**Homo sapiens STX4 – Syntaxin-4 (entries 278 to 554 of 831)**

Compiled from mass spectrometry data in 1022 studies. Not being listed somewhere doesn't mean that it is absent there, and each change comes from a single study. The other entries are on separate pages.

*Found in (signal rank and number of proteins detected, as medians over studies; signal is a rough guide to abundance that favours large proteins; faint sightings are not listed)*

* kidney endothelial cells; rank 2900 of 8500 (1 study)
* pancreatic ductal adenocarcinoma xenograft (Homo sapiens with Mus musculus); rank 1600 of 2800 (1 study)
* skin; rank 1900 of 3700 (7 studies, 510 to 2100)
* GSC456 glioblastoma stem cells; rank 2600 of 7000 (1 study)
* GAMG cells; rank 2600 of 7000 (2 studies, 2400 to 2800)
* prostate cancer cells; rank 2900 of 8400 (2 studies, 2600 to 3100)
* colon mucosa; rank 2000 of 4200 (3 studies, 1800 to 2700)
* Calu-3 cells; rank 2700 of 7400 (2 studies, 2400 to 2900)
* SD-1 cells; rank 2400 of 5700 (1 study)
* LNCaP AI cells; rank 2600 of 6700 (1 study)
* SNU-387 cells; rank 2500 of 6300 (2 studies, 1700 to 3300)
* A549 cells (Homo sapiens with Human adenovirus C serotype 5); rank 2400 of 5600 (1 study)
* SUM159PT cells; rank 2400 of 6000 (4 studies, 1100 to 3400)
* A431/CCKBR cells; rank 1900 of 3500 (1 study)
* monocyte-derived dendritic cells; rank 1500 of 2100 (1 study)
* rectal cancer; rank 2000 of 4000 (1 study)
* Flp-In T-REx 293 cells; rank 2900 of 8300 (1 study)
* Capan-2 cells; rank 2200 of 4900 (1 study)
* iris; rank 1700 of 2800 (1 study)
* KMS-34 cells; rank 2200 of 4700 (1 study)
* PC-3 cells; rank 2600 of 6600 (8 studies, middle half 2200 to 2900)
* mobilized peripheral blood CD34+ cells; rank 2900 of 8300 (1 study)
* SKM-1 cells; rank 2500 of 6000 (1 study)
* OVSAHO cells; rank 2200 of 5000 (1 study)
* heart; rank 1900 of 3500 (4 studies, 980 to 2300)
* pancreatic tumor; rank 2800 of 7600 (3 studies, 1500 to 3500)
* SK-MEL-28 cells; rank 3300 of 11000 (1 study)
* EOL-1 cells; rank 2400 of 5900 (1 study)
* cervical squamous cell carcinoma cells; rank 2600 of 6300 (1 study)
* kidney cortex; rank 2200 of 4600 (2 studies, 2000 to 2400)
* SK-N-SH cells (Homo sapiens with Severe acute respiratory syndrome coronavirus 2); rank 2200 of 4600 (1 study)
* DLD-1 cells; rank 2400 of 5600 (6 studies, 2100 to 4000)
* Ramos cells; rank 2600 of 6600 (3 studies, 1800 to 2800)
* prostate tumor orthograft (Homo sapiens with Mus musculus); rank 1800 of 3000 (1 study)
* breast tumor; rank 2200 of 4700 (4 studies, 2000 to 4000)
* CD34+ hematopoietic stem/progenitor cells; rank 2700 of 7000 (1 study)
* colorectal cancer organoids; rank 2600 of 6300 (2 studies, 2400 to 2800)
* H460 cells; rank 2300 of 4800 (2 studies, 1400 to 3100)
* frontal cortex; rank 2000 of 3900 (2 studies, 1500 to 2600)
* SiHa cells (Homo sapiens with Human papillomavirus type 16); rank 2000 of 3900 (1 study)
* left atrium; rank 2400 of 5300 (1 study)
* 451Lu cells; rank 2100 of 4000 (1 study)
* induced regulatory T cells; rank 1900 of 3500 (1 study)
* HepAD38 cells; rank 2200 of 4400 (1 study)
* metastatic pancreatic ductal adenocarcinoma tumor; rank 2700 of 7000 (1 study)
* brain endothelial cells; rank 3000 of 8500 (1 study)
* HPNE cells; rank 2300 of 4900 (1 study)
* high-grade glioma; rank 2200 of 4600 (1 study)
* exocrine pancreas; rank 2500 of 5800 (2 studies)
* T-REx-293 cells; rank 2800 of 7100 (2 studies, 2700 to 2900)
* aortic endothelial cells; rank 2600 of 6100 (2 studies, 2200 to 3000)
* CD4+CCR6+ T cells; rank 2300 of 5000 (1 study)
* Hs 578T cells; rank 2500 of 5600 (2 studies, 2100 to 2800)
* breast cell lines; rank 1600 of 2300 (1 study)
* PSN1 cells; rank 3100 of 8900 (1 study)
* nasal epithelium ALI culture (Homo sapiens with Severe acute respiratory syndrome coronavirus 2); rank 2200 of 4300 (1 study)
* 293T cells; rank 2400 of 5400 (2 studies, 1900 to 2900)
* left ventricle; rank 2500 of 5600 (4 studies, 1900 to 2800)
* 293T cells (Homo sapiens with Severe acute respiratory syndrome coronavirus 2); rank 2900 of 7600 (1 study)
* fibroblasts; rank 2700 of 6800 (5 studies, 1800 to 3100)
* NB4 cells; rank 2300 of 4900 (2 studies, 2100 to 2500)
* monocytes; rank 1800 of 3000 (3 studies, 920 to 2100)
* HepG2 cells; rank 2600 of 6200 (19 studies, middle half 2000 to 3100)
* KBM-7 cells; rank 2900 of 7500 (1 study)
* colorectal adenoma; rank 2400 of 5200 (2 studies, 1900 to 2900)
* Caki-2 cells; rank 1900 of 3300 (1 study)
* glioblastoma cells; rank 2800 of 7200 (3 studies, 2700 to 4000)
* glioblastoma tumor; rank 1900 of 3100 (1 study)
* MDA-MB-231 cells; rank 2500 of 5700 (23 studies, middle half 2200 to 2800)
* NCI-H1568 cells; rank 2800 of 7200 (1 study)
* nasal epithelium ALI culture; rank 2200 of 4300 (1 study)
* T-ALL cells; rank 2900 of 7500 (1 study)
* Ishikawa cells; rank 2500 of 5400 (2 studies, 2400 to 2600)
* soleus muscle; rank 2300 of 4700 (2 studies, 1700 to 2900)
* prefrontal cortex; rank 3100 of 8500 (1 study)
* memory T cells; rank 2500 of 5500 (1 study)
* peripheral blood leukocytes; rank 2100 of 4100 (1 study)
* 22Rv1 cells; rank 2400 of 5200 (7 studies, 1600 to 4000)
* A375 cells; rank 2600 of 6000 (13 studies, middle half 2000 to 4000)
* lung; rank 2300 of 4700 (7 studies, 1700 to 3400)
* right atrium; rank 2400 of 5200 (2 studies, 2300 to 2600)
* organotypic epidermis; rank 2800 of 6700 (1 study)
* Hs 766T cells; rank 1800 of 2700 (1 study)
* brainstem organoids; rank 1800 of 3000 (1 study)
* induced pluripotent stem cells; rank 3000 of 7800 (13 studies, middle half 2800 to 3400)
* dentate gyrus; rank 2400 of 4900 (1 study)
* MOLM-13 cells; rank 3000 of 7600 (2 studies, 1900 to 4000)
* SNU-423 cells; rank 2800 of 6600 (1 study)
* RS4;11 cells; rank 2600 of 5800 (1 study)
* BLM cells; rank 3000 of 7700 (1 study)
* Huh7 cells; rank 2900 of 7400 (9 studies, middle half 2600 to 3700)
* peripheral blood leukemia cells; rank 2600 of 5600 (3 studies, 2500 to 3100)
* myocardium; rank 2600 of 6000 (1 study)
* K562 cells; rank 2800 of 6900 (17 studies, middle half 2800 to 3200)
* fibroblasts (Homo sapiens with Human betaherpesvirus 5); rank 2800 of 6900 (1 study)
* glioma stem cells; rank 2900 of 7000 (3 studies, 1900 to 3300)
* osteosarcoma cells; rank 2900 of 7100 (1 study)
* A549 cells (Homo sapiens with Influenza B virus); rank 2500 of 5300 (1 study)
* mesenchymal stem cells; rank 2400 of 4800 (4 studies, 1600 to 3800)
* JSQ-3 cells; rank 2000 of 3300 (1 study)
* limbal epithelial stem cells; rank 2200 of 4100 (1 study)
* hepatocytes; rank 2400 of 4800 (4 studies, 1300 to 3100)
* U937 cells; rank 2700 of 6100 (4 studies, 2200 to 3600)
* pancreas; rank 2700 of 6300 (2 studies, 2100 to 3400)
* MDA-MB-468 cells; rank 3200 of 8800 (2 studies, 3000 to 3400)
* fibroblasts (Homo sapiens with Murine respirovirus); rank 2900 of 7300 (1 study)
* LGG275 astrocytoma cells; rank 2500 of 5300 (1 study)
* GP2d cells; rank 2700 of 6200 (1 study)
* SaOS-2 cells; rank 2500 of 5400 (2 studies, 1800 to 3300)
* liver; rank 2400 of 4900 (13 studies, middle half 2000 to 2600)
* skeletal muscle myotubes; rank 2000 of 3400 (2 studies, 1700 to 2400)
* BT40 cells; rank 2400 of 4600 (1 study)
* Huh7 xenograft tumor (Homo sapiens with Mus musculus); rank 2300 of 4400 (1 study)
* mitral valve; rank 1900 of 3000 (1 study)
* HFFF-TERT fibroblasts (Homo sapiens with human cytomegalovirus); rank 2600 of 5800 (1 study)
* skin organoid epidermis; rank 2900 of 7100 (1 study)
* colorectal tumor; rank 2700 of 6100 (3 studies, 2500 to 3600)
* A549-ACE2 cells (Homo sapiens with Severe acute respiratory syndrome coronavirus 2); rank 2600 of 5700 (3 studies, 690 to 2800)
* OCI-AML3 cells; rank 2700 of 6000 (1 study)
* HEK293 cells; rank 2900 of 7100 (32 studies, middle half 2600 to 3300)
* chronic lymphocytic leukemia cells; rank 2200 of 4000 (2 studies, 1700 to 2700)
* MEG-01 cells; rank 3000 of 7300 (2 studies, 2400 to 3600)
* HEL92.1.7 cells; rank 2700 of 5800 (1 study)
* PL-21 cells; rank 2700 of 5700 (1 study)
* HPAF-II cells; rank 1800 of 2700 (3 studies, 1300 to 1900)
* A549-ACE2 cells; rank 2600 of 5700 (3 studies, 710 to 2700)
* blood neutrophils; rank 2200 of 4000 (7 studies, 1500 to 2700)
* NCI-H2030 cells; rank 2600 of 5600 (2 studies, 2100 to 3200)
* ACHN cells; rank 2100 of 3400 (1 study)
* skull; rank 2000 of 3300 (1 study)
* ECRF24 cells; rank 2000 of 3300 (1 study)
* pheochromocytoma cells; rank 2100 of 3600 (1 study)
* differentiated neural progenitor cells; rank 2700 of 5900 (1 study)
* skin tumor; rank 2900 of 6500 (1 study)
* neuroepithelial stem cells; rank 2000 of 3200 (1 study)
* RH36 cells; rank 2300 of 4300 (1 study)
* TIG-3 cells; rank 2900 of 6700 (1 study)
* peripheral blood AML blasts; rank 2600 of 5500 (1 study)
* T2 cells; rank 2500 of 4700 (1 study)
* hepatic progenitor cells; rank 2100 of 3400 (1 study)
* EA.hy926 cells; rank 3200 of 7900 (2 studies, 2500 to 3900)
* Huh1 cells; rank 2700 of 5900 (2 studies, 2300 to 3200)
* iPSC-derived cardiomyocytes; rank 2800 of 6100 (6 studies, 2200 to 3400)
* hepatocyte-like cells; rank 2100 of 3300 (1 study)
* SK-MEL-147 cells; rank 3200 of 8000 (1 study)
* A1847 cells; rank 2400 of 4400 (1 study)
* RERF-LC-KJ cells; rank 2100 of 3300 (1 study)
* hippocampus; rank 2300 of 4200 (3 studies, 1800 to 2600)
* cholangiocytes; rank 3100 of 7500 (1 study)
* bone marrow stromal stem cells; rank 2200 of 3700 (1 study)
* substantia nigra; rank 2600 of 5000 (2 studies, 2400 to 2800)
* CD3+ T cells; rank 2000 of 3100 (1 study)
* RD cells; rank 3200 of 7700 (2 studies, 2800 to 3500)
* NALM-6 cells; rank 3300 of 8100 (1 study)
* RCC4 cells; rank 2900 of 6300 (1 study)
* medulloblastoma; rank 3200 of 7700 (2 studies, 2400 to 4000)
* pelvis bone marrow; rank 2700 of 5500 (1 study)
* olfactory neuroepithelial cells; rank 2000 of 2900 (1 study)
* U251 cells; rank 3000 of 6600 (2 studies, 2400 to 3500)
* iPSC-derived endothelial cells; rank 3000 of 6700 (1 study)
* HLE-B3 cells; rank 2500 of 4600 (1 study)
* SK-N-SH cells; rank 2100 of 3300 (1 study)
* SIG-M5 cells; rank 2800 of 5800 (1 study)
* ovarian clear cell carcinoma cells; rank 2900 of 6100 (1 study)
* T24 cells; rank 2800 of 5700 (3 studies, 1700 to 3200)
* jejunal mucosa; rank 2900 of 6400 (1 study)
* HaCaT cells; rank 2800 of 5800 (5 studies, 990 to 3800)
* regulatory T cells; rank 2000 of 3100 (1 study)
* thyroid gland; rank 2400 of 4100 (2 studies, 2300 to 2400)
* Huh7 cells (Homo sapiens with SARS coronavirus); rank 3000 of 6500 (1 study)
* Kasumi-1 cells; rank 2800 of 5900 (1 study)
* brown adipocytes; rank 2000 of 3100 (1 study)
* iPSC-derived midbrain dopaminergic neurons; rank 3000 of 6800 (2 studies, 2300 to 3800)
* neural progenitor cells; rank 3000 of 6700 (2 studies, 2500 to 3500)
* IGROV1 cells; rank 2700 of 5200 (1 study)
* primary hepatocytes; rank 2700 of 5400 (2 studies, 2700 to 2800)
* cancer-associated fibroblasts; rank 3000 of 6700 (2 studies, 2100 to 4000)
* pancreatic duct-like organoids; rank 2700 of 5200 (2 studies, 1700 to 3700)
* conventional CD4+ T cells; rank 2000 of 3000 (1 study)
* CuFi-5 cells; rank 2300 of 3700 (1 study)
* HaCaT cells (Homo sapiens with Human alphaherpesvirus 1); rank 2800 of 5800 (1 study)
* skin-derived mast cells; rank 2400 of 4100 (1 study)
* LNCaP cells; rank 3000 of 6300 (5 studies, 1100 to 4400)
* iPSC-derived astrocytes; rank 3100 of 6800 (4 studies, 1700 to 3500)
* OMM2.3 cells; rank 2200 of 3300 (1 study)
* SW480 and SW620 cells; rank 2300 of 3700 (1 study)
* HSC-6 cells; rank 2100 of 3200 (1 study)
* HUVEC; rank 3000 of 6500 (5 studies, 2700 to 4100)
* bronchoalveolar lavage fluid; rank 2600 of 4600 (1 study)
* naive T cells; rank 2800 of 5400 (1 study)
* CHME3 cells; rank 2300 of 3800 (1 study)
* HGEK-16 gingival keratinocytes (Homo sapiens with Aggregatibacter actinomycetemcomitans); rank 2200 of 3300 (1 study)
* SK-N-SH cells (Homo sapiens with West Nile virus); rank 2100 of 3200 (1 study)
* WM239A cells; rank 3200 of 7200 (1 study)
* iPSC-derived midbrain progenitor cells; rank 3100 of 6700 (1 study)
* activated CD4+ T cells; rank 2200 of 3400 (1 study)
* stratum corneum; rank 2300 of 3500 (1 study)
* LPS141 cells; rank 3100 of 6600 (1 study)
* PNT1A cells; rank 2800 of 5300 (1 study)
* pancreatic islets; rank 2900 of 5800 (2 studies, 2100 to 3700)
* urothelial tumor cells; rank 2300 of 3700 (1 study)
* DAOY cells; rank 2900 of 5900 (2 studies, 2700 to 3200)
* testis; rank 2900 of 5700 (1 study)
* SCC61 cells; rank 2200 of 3300 (1 study)
* Tig120 fibroblasts; rank 2200 of 3500 (1 study)
* iPSC-derived astrocytes (Homo sapiens with JC polyomavirus); rank 3300 of 7600 (1 study)
* iPSC-derived retinal pigment epithelium; rank 3300 of 7600 (1 study)
* BT-20 cells; rank 3000 of 6000 (2 studies, 2500 to 3500)
* acute myeloid leukemia cells; rank 2500 of 4300 (1 study)
* midbrain organoids; rank 3000 of 6300 (1 study)
* tumor-associated macrophages; rank 2600 of 4700 (2 studies, 1500 to 3700)
* A549 cells (Homo sapiens with Simian adenovirus Y25 with Severe acute respiratory syndrome coronavirus 2); rank 3100 of 6400 (1 study)
* HT-29 cells; rank 3300 of 7500 (5 studies, 2300 to 5100)
* cortical organoids; rank 2700 of 4900 (3 studies, 1400 to 3200)
* SK-N-SH cells (Homo sapiens with Japanese encephalitis virus); rank 2200 of 3200 (1 study)
* ERα-CALUX cells; rank 2700 of 4700 (1 study)
* brain microvascular endothelial cells; rank 2700 of 4900 (5 studies, 2600 to 2800)
* AMO-1 cells; rank 2800 of 5300 (1 study)
* HMEC-1 cells; rank 2200 of 3300 (1 study)
* KM12 cells; rank 2900 of 5500 (2 studies, 1800 to 3900)
* DU145 cells; rank 3100 of 6200 (2 studies, 2800 to 3400)
* AC16 cells; rank 3100 of 6500 (2 studies, 2100 to 4200)
* LM3 cells; rank 2800 of 5300 (1 study)
* Hep3B2.1-7 cells; rank 3200 of 6600 (1 study)
* BT-549 cells; rank 3000 of 5900 (4 studies, 1600 to 3300)
* BT-474 cells; rank 3400 of 7300 (2 studies, 2600 to 4100)
* HFFF-TERT fibroblasts (Homo sapiens with Vaccinia virus); rank 3300 of 6900 (2 studies, 3200 to 3300)
* prostate cancer organoids; rank 3300 of 7100 (1 study)
* femoral artery; rank 2400 of 3600 (1 study)
* vertebra bone marrow; rank 2900 of 5400 (1 study)
* HFFF-TERT fibroblasts; rank 3300 of 6900 (2 studies, 3000 to 3600)
* white matter; rank 2400 of 3600 (3 studies, 1200 to 4000)
* 1BR3-hTERT cells; rank 3400 of 7400 (1 study)
* OECM-1 cells; rank 3300 of 6700 (1 study)
* urothelial tumoroids; rank 2500 of 3800 (1 study)
* SK-HEP-1 cells; rank 2400 of 3600 (1 study)
* kidney tubular epithelial cells; rank 3800 of 9200 (1 study)
* LM2 cells; rank 3400 of 7400 (1 study)
* hippocampal graft (Homo sapiens with Mus musculus); rank 3500 of 7600 (1 study)
* HBEC3-KT cells; rank 2700 of 4600 (1 study)
* BJ-5ta cells; rank 3200 of 6400 (1 study)
* hTERT RPE-1 cells; rank 3600 of 7800 (2 studies, 2800 to 4300)
* low-grade serous ovarian carcinoma cell lines; rank 3000 of 5500 (1 study)
* pelvis; rank 3000 of 5400 (1 study)
* kidney organoids; rank 2600 of 4200 (1 study)
* ovarian carcinoma; rank 2700 of 4400 (1 study)
* CD34+ bone marrow cells; rank 2600 of 4100 (1 study)
* skull bone marrow; rank 2700 of 4300 (1 study)
* embryoid bodies; rank 3500 of 7200 (1 study)
* JeKo-1 cells; rank 3000 of 5500 (1 study)
* OCI-AML5 cells; rank 3100 of 5900 (1 study)
* C-28/I2 cells; rank 2500 of 3800 (1 study)
* C3A cells; rank 2400 of 3400 (1 study)
* embryonic stem cells; rank 3500 of 7100 (6 studies, 1800 to 5500)
* ES-2 cells; rank 2900 of 4800 (1 study)
* jejunal enterocytes; rank 3200 of 6200 (1 study)
* honeycomb cyst airway; rank 2500 of 3500 (1 study)
* PANC-1 cells; rank 3500 of 7200 (4 studies, 3300 to 5100)
* U2OS cells; rank 3300 of 6500 (12 studies, middle half 3000 to 3800)
* SW1990 cells; rank 3500 of 7000 (1 study)
* stem cell-derived cerebral organoids; rank 3100 of 5600 (1 study)
* umbilical vein endothelial cells; rank 3200 of 5900 (3 studies, 2300 to 3600)
* Jurkat cells; rank 3500 of 6800 (9 studies, middle half 2700 to 3600)
* cancer cell lines; rank 3500 of 6900 (2 studies, 2700 to 4300)
* ChiPS4 cells; rank 2600 of 3900 (1 study)
* iPSC-derived cortical neurons; rank 3100 of 5500 (2 studies, 1900 to 4400)
* SEM cells; rank 3800 of 8100 (1 study)
* cerebral organoids; rank 3400 of 6500 (6 studies, 2100 to 4500)
* brain organoids (Homo sapiens with Oropouche virus); rank 3100 of 5200 (1 study)
* HUVEC-CS cells; rank 3300 of 5900 (1 study)
* HK-2 cells (Homo sapiens with Severe acute respiratory syndrome coronavirus 2); rank 2800 of 4300 (1 study)
* LP-1 cells; rank 3800 of 8100 (1 study)
* nasal mucosa; rank 2700 of 4000 (1 study)
* iPSC-derived neural cells; rank 3900 of 8300 (1 study)
* tumor; rank 3400 of 6200 (1 study)
* T47D cells; rank 3000 of 4800 (5 studies, 1700 to 3900)
* choroid plexus organoids; rank 3400 of 6300 (1 study)